# IRF2 (Interferon regulatory factor 2) in Homo sapiens [P14316]

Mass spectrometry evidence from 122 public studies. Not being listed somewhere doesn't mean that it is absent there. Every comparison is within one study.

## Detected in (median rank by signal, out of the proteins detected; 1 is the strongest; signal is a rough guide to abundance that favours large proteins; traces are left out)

- SEM cells — rank 2100 of 8100 (1 study)
- K029A cells — rank 2100 of 6300 (1 study)
- T2 cells — rank 2000 of 4700 (1 study)
- LP-1 cells — rank 2700 of 8100 (1 study)
- MOLT-4 cells — rank 2500 of 6100 (1 study)
- A431 cells — rank 2900 of 7900 (1 study)
- mammary xenograft tumor (Homo sapiens with Mus musculus) — rank 3000 of 8100 (1 study)
- LS180 cells — rank 3400 of 11000 (1 study)
- T-ALL cells — rank 2800 of 7500 (1 study)
- MM.1S cells — rank 2700 of 6100 (6 studies, 1700 to 2700)
- pelvis bone marrow — rank 2700 of 5500 (1 study)
- SK-MEL-2 cells — rank 3300 of 8000 (1 study)
- JJN-3 cells — rank 3400 of 8400 (1 study)
- OPM-2 cells — rank 3400 of 8100 (1 study)
- NALM-6 cells — rank 3400 of 8100 (1 study)
- CD4+ T cells — rank 3400 of 7700 (2 studies, 2500 to 4400)
- vertebra bone marrow — rank 3000 of 5400 (1 study)
- MDA-MB-231 cells — rank 3900 of 9300 (3 studies, 3700 to 4300)
- NCI-H929 cells — rank 3700 of 8500 (1 study)
- bone marrow plasma cells — rank 2800 of 4400 (2 studies, 1800 to 3700)
- Ramos cells — rank 3600 of 6800 (1 study)
- urothelial cells (Homo sapiens with BK polyomavirus) — rank 3700 of 7500 (1 study)
- skin tumor — rank 3500 of 6500 (1 study)
- Jurkat cells — rank 3900 of 7700 (5 studies, 2700 to 6100)
- A2780 cells — rank 3800 of 7300 (1 study)
- SK-MEL-147 cells — rank 4000 of 8000 (1 study)
- OCI-Ly1 cells — rank 3900 of 7900 (1 study)
- DAOY cells — rank 3700 of 7000 (1 study)
- NCI-H1975 cells — rank 4000 of 7900 (1 study)
- KM12 cells — rank 3000 of 4300 (1 study)
- urothelial cells — rank 4000 of 7500 (1 study)
- BLM cells — rank 4000 of 7700 (1 study)
- U937 cells — rank 4000 of 7300 (1 study)
- AML cells — rank 3500 of 5700 (1 study)
- memory T cells — rank 3500 of 5500 (1 study)
- CD4+CCR6- T cells — rank 3300 of 5000 (1 study)
- HMy2.C1R cells — rank 4200 of 7700 (1 study)
- blood neutrophils — rank 3400 of 5000 (1 study)
- peripheral blood mononuclear cells — rank 3700 of 6100 (2 studies, 3500 to 3900)
- HEK293T cells — rank 4000 of 7100 (2 studies, 3400 to 4700)
- 1BR3-hTERT cells — rank 4100 of 7400 (1 study)
- naive T cells — rank 3500 of 5400 (1 study)
- PANC-1 cells — rank 4300 of 7800 (1 study)
- renal proximal tubular epithelial cells — rank 4200 of 7500 (1 study)
- lung — rank 4800 of 9800 (2 studies, 4700 to 4900)
- mesenchymal stem cells — rank 4000 of 6800 (1 study)
- CD8+ CAR-T cells — rank 3900 of 6400 (1 study)
- HAP1 cells — rank 4100 of 7100 (2 studies, 3600 to 4700)
- VL-17A cells — rank 3900 of 6100 (1 study)
- LPS141 cells — rank 4500 of 8200 (1 study)
- glioma stem cells — rank 4200 of 7000 (1 study)
- THP-1 cells — rank 4000 of 6400 (3 studies, 3600 to 4600)
- SUM159PT cells — rank 4000 of 6400 (1 study)
- renal proximal tubular epithelial cells (Homo sapiens with BK polyomavirus) — rank 4400 of 7500 (1 study)
- HFFF-TERT fibroblasts (Homo sapiens with human cytomegalovirus) — rank 3900 of 5800 (1 study)
- BT-549 cells — rank 4300 of 7000 (1 study)
- giant cell tumor of bone cells — rank 4300 of 7000 (1 study)
- K562 cells — rank 4500 of 7400 (6 studies, 2700 to 5300)
- T47D cells — rank 4300 of 6900 (1 study)
- KM12L4a cells — rank 3900 of 5600 (1 study)
- MCF7 cells — rank 4500 of 7300 (4 studies, 4000 to 5000)
- HepG2 cells — rank 4700 of 8200 (5 studies, 2400 to 5200)
- luminal progenitor cells — rank 4000 of 5800 (1 study)
- A375 cells — rank 4700 of 8000 (2 studies, 4500 to 5000)
- MD55A3 cells — rank 4700 of 7700 (1 study)
- cancer cell lines — rank 4600 of 7300 (1 study)
- TEX cells — rank 4500 of 6800 (1 study)
- iPSC-derived macrophages — rank 5200 of 9100 (1 study)
- cultured breast cell line — rank 4600 of 6900 (1 study)
- colon organoids — rank 4600 of 6800 (1 study)
- DLD-1 cells — rank 5400 of 9300 (2 studies, 5200 to 5700)
- A549 cells — rank 5300 of 8700 (2 studies, 4500 to 6100)
- hTERT RPE-1 cells — rank 4800 of 7100 (1 study)
- THP-1 macrophages — rank 4900 of 7100 (1 study)
- SW1990 cells — rank 4900 of 7000 (1 study)
- head and neck squamous cell carcinoma tumor — rank 5600 of 9200 (1 study)
- IMR-90 cells — rank 5300 of 8100 (1 study)
- MDA-MB-468 cells — rank 6100 of 11000 (1 study)
- HT-29 cells — rank 5600 of 9100 (3 studies, 2200 to 6600)
- SNU-C5 cells — rank 5300 of 8000 (1 study)
- lymphoma cell lines — rank 5700 of 9100 (1 study)
- HaCaT cells — rank 5400 of 8100 (2 studies, 4300 to 6500)
- SNU-C5 cells (Homo sapiens with Escherichia coli) — rank 5800 of 9100 (1 study)
- mobilized peripheral blood CD34+ cells — rank 5800 of 8300 (1 study)
- Merkel cell carcinoma xenograft tumor (Homo sapiens with Mus musculus) — rank 6700 of 11000 (1 study)
- SH-SY5Y cells — rank 6500 of 9400 (1 study)

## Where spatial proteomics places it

- nucleus — NCI-H1568 cells, NCI-H1975 cells, NCI-H2009 cells, NCI-H727 cells
- nucleosol — HCC827 cells, MCF7 cells, NCI-H322 cells

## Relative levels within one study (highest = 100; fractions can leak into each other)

- haematopoietic and lymphoid cancer cell lines 100, autonomic ganglia cancer cell lines 58, urinary tract cancer cells 50, upper aerodigestive tract cancer cell lines 45, down to thyroid cancer cells 19
- HCC1569 cells 100, HCC1187 cells 88, HCC70 cells 77, BT-549 cells 75, down to SK-BR-3 cells 53
- SUM149PT cells 100, CAL-51 cells 72, HCC38 cells 70, T47D cells 68, down to HCC1143 cells 57
- SK-N-AS cells 100, CAL-33 cells 69, Jurkat cells 60, HEK293T cells 22
- A431 cells 100, K562 cells 78, SK-MEL-2 cells 76, Jurkat cells 64, down to LPS141 cells 40
- fractions of neural stem cells: nucleus 100, whole 19

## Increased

- human A375 melanoma cells | gemcitabine (20 nM, 24 h) vs untreated | 1.7-fold (n=3)
- human fibroblast cells | Sendai virus (4 h) vs uninfected | 1.3-fold (n=2)
- human fibroblast cells | Sendai virus (6 h) vs uninfected | 2-fold (n=2)
- human fibroblast cells | Sendai virus (8 h) vs uninfected | 2-fold (n=2)
- human HEK293T cells | MLN4924 vs DMSO in complete medium | 1.7-fold (n=4)
- human HT-1080 fibrosarcoma cells | RSL3 vs vehicle (DMSO) | 1.4-fold (n=3)
- human LX2 hepatic stellate cells | 25% cell-free amniotic fluid vs none, both with TGFb | 1.6-fold (n=3)
- PMA-differentiated human THP-1 macrophages | heat-inactivated MVA (12 h) vs mock-infected (12 h) | 1.6-fold (n=2)
- human TOV-112D ovarian cancer cells treated with transfection reagent | tRNALeu(TAA) transfection vs no tRNA, both with 100 nM camptothecin | 2.7-fold (n=3)

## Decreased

- human 1BR3-hTERT immortalized fibroblasts | 6 Gy irradiation (48 h) vs untreated, in PBRM1 knockout cells | 1.4-fold (n=2)
- human 22Rv1 prostate cancer cells vs human RWPE-1 benign prostate epithelial cells | 22Rv1 prostate cancer cells vs benign RWPE-1 cells, both in MEM | quantified only in RWPE-1 MEM (n=3)
- primary B cells isolated from human peripheral blood and cultured | EBV infection (2 days) vs uninfected | 1.7-fold (n=3)
- primary B cells isolated from human peripheral blood and cultured | EBV infection (4 days) vs uninfected | 1.7-fold (n=3)
- primary B cells isolated from human peripheral blood and cultured | EBV infection (7 days) vs uninfected | 1.7-fold (n=3)
- primary B cells isolated from human peripheral blood and cultured | EBV infection (14 days) vs uninfected | 1.4-fold (n=3)
- primary B cells isolated from human peripheral blood and cultured | EBV infection (28 days) vs uninfected | 1.4-fold (n=3)
- patient-derived GNS166 glioma stem cells cultured as adherent neural stem cell cultures | 5 µM FRB44 vs untreated | 1.7-fold (n=4)
- patient-derived GNS166 glioma stem cells cultured as adherent neural stem cell cultures | 5 µM FRB56 vs untreated | 1.7-fold (n=4)
- human HCC827 lung adenocarcinoma cells | gefitinib-resistant HCC827/GR vs parental HCC827 | 1.6-fold (n=3)
- human HEK293T cells | MG132 vs DMSO in cysteine-free medium | 1.8-fold (n=4)
- human HFFF-TERT telomerase-immortalised foreskin fibroblasts | MVA infection (18 h) vs mock-infected | 2-fold (n=2)
- human HMC3 microglial cells | narciclasine (24 h) vs DMSO | 1.7-fold (n=3)
- NP-40-soluble fraction of human IMR90 lung fibroblasts | replicative senescent vs proliferative, both ATP-supplemented | 2.1-fold (n=4)
- proliferative early-passage human IMR90 lung fibroblasts | DMAG-17 (3 days) vs untreated | 1.7-fold (n=3)
- proliferative early-passage human IMR90 lung fibroblasts | serum starvation (0.01% FBS, 1 day) vs complete medium | 1.8-fold (n=3)
- human IMR90 lung fibroblasts | replicative senescence vs proliferative | 1.5-fold (n=4)
- H9 human embryonic stem cells differentiating into induced neurons by NGN2 induction | day 1 vs day 0 of neuronal differentiation | 2.1-fold (n=2)
- H9 human embryonic stem cells differentiating into induced neurons by NGN2 induction | day 2 vs day 0 of neuronal differentiation | 2.1-fold (n=2)
- H9 human embryonic stem cells differentiating into induced neurons by NGN2 induction | day 4 vs day 0 of neuronal differentiation | 1.7-fold (n=2)
- H9 human embryonic stem cells differentiating into induced neurons by NGN2 induction | day 6 vs day 0 of neuronal differentiation | 1.5-fold (n=2); this study has 3 more such comparisons
- human iPSC-derived cells carrying doxycycline-inducible NGN2, cultured feeder-free | day 14 of neuronal induction vs undifferentiated iPSCs | 2.9-fold (n=3)
- human JMSU1 bladder cancer cells | erdafitinib-resistant vs parental | 2.2-fold (n=3)
- chronically BRAF-inhibitor adapted human K029A melanoma cells | pitavastatin (24 h) vs DMSO, in LacZ-expressing cells | 1.3-fold (n=3)
- IL-2 expanded human MAIT cells isolated from blood and cultured | stimulation (anti-CD3/CD28, IL-12, IL-18, 18 h) vs IL-2 only | 2-fold (n=4)
- human MCF7 breast cancer cells | STARD7 shRNA knockdown vs control shRNA | 1.9-fold (n=3)
- human MCF7 breast cancer cells | long-term estrogen-deprived (LTED) vs parental, both serum-starved and unstimulated | 3.4-fold (n=3)
- human MCF7 breast cancer cells | long-term estrogen-deprived (LTED) cells in their own estrogen-free medium vs parental cells in normal medium | 1.8-fold (n=3)
- human MCF7 breast cancer cells | long-term estrogen deprivation vs parental regular medium | 2.2-fold (n=3)
- human MDA-MB-231 breast cancer cells | palbociclib (7 days) vs DMSO, in serum-containing medium | 1.7-fold (n=2)
- human MDA-MB-231 breast cancer cells | palbociclib (7 days) vs DMSO, serum-free medium for the last 24 h | 1.6-fold (n=3)
- human MDA-MB-231 triple-negative breast cancer cells | radioresistant vs parental (radiosensitive) | 5-fold (n=3)
- human NCI-H1944 lung adenocarcinoma cells | IFN-γ (48 h) vs no IFN-γ, both with negative control siRNA | 1.6-fold (n=3)
- human PANC-1 pancreatic cancer cells | PRLX-93936 (500 nM, 10 h) vs DMSO | 1.7-fold (n=3)
- human PaTu-8902 pancreatic cancer cells | 5 uM brequinar (7 days) vs DMSO | 1.4-fold (n=3)
- human PaTu-8988T pancreatic cancer cells | 5 uM brequinar (24 h) vs DMSO | 2.2-fold (n=3)
- human PC3 prostate cancer cells vs human RWPE-1 benign prostate epithelial cells | PC3 prostate cancer cells vs benign RWPE-1 cells, both in MEM | quantified only in RWPE-1 MEM (n=3)
- in vitro differentiated human SGBS adipocytes | 10 µM TBBPS vs DMSO (4 days) | quantified only in DMSO 4 days (n=4)
- human SH-SY5Y neuroblastoma cells | differentiation for 10 days vs undifferentiated, wild type | 1.6-fold (n=3)
- human SK-N-BE2 neuroblastoma cells expressing Cas9 | MPP8 knockout vs non-targeting control | quantified only in NTC control (n=3)
- PMA-differentiated human THP-1 macrophages | MVA infection (12 h) vs mock-infected (12 h) | 1.8-fold (n=2)
- PMA-differentiated human THP-1 macrophages | MVA infection with cytosine arabinoside (12 h) vs mock-infected (12 h) | 1.7-fold (n=2)
- chromatin fraction of human U2OS cells | H2O2 (20 min) vs untreated | quantified only in untreated (n=4)

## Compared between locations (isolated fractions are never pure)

- Homo sapiens CD4+ T cells | nucleus vs cytosol, resting cells | 3.4-fold higher (n=3)
- human neural stem cells | nucleus vs whole cell input | 5.1-fold higher (n=4)

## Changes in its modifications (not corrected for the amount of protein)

- S119 phosphorylation (P14316): human BL-2 Burkitt lymphoma cells | 30 min anti-IgM stimulation vs unstimulated, both with DMSO solvent | 2.2-fold higher (n=2)
- S148 phosphorylation (P14316): human PANC-1 pancreatic carcinoma cells | vvDD-IL2 vaccinia virus infection vs mock | 1.6-fold higher (n=4)
- S271 phosphorylation (P14316): human BT-474 cells | 10% serum (10 min) vs untreated | 16-fold higher (n=4)
- Y301 phosphorylation (P14316): human ML-1 cells | 10% serum (10 min) vs untreated | 3.1-fold higher (n=4)